## PF3D7_0613900 Myosin E, putative, Plasmodium falciparum

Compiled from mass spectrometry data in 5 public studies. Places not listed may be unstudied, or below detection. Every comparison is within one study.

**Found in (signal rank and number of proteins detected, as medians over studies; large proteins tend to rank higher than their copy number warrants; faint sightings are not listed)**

- cultured cells (Plasmodium falciparum with Homo sapiens)  #1200 of 2500 (1 study)
- gametocytes  #1700 of 4300 (1 study)
- cultured cells  #2200 of 3800 (2 studies, 2000 to 2400)

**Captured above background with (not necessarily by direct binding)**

- PhIL1-BirA-GFP with biotin vs wild-type 3D7 with biotin — streptavidin pull-downs from Plasmodium falciparum PfPhIL1-BirA-GFP blood-stage parasites vs streptavidin pull-downs from Plasmodium falciparum 3D7 blood-stage parasites — 10x (n=2)
- PhIL1-BirA-GFP with biotin vs wild-type 3D7 with biotin — streptavidin pull-downs from Plasmodium falciparum PfPhIL1-BirA-GFP blood-stage parasites, biotinylated peptide eluate vs streptavidin pull-downs from Plasmodium falciparum 3D7 blood-stage parasites, biotinylated peptide eluate — 13x (n=2)
- PfSAMS-GFP-BirA pull-down vs wild-type NF54 control pull-down — streptavidin pull-downs from schizont-stage Plasmodium falciparum NF54 parasites cultured in human erythrocytes — quantified only in PfSAMS BioID (n=3)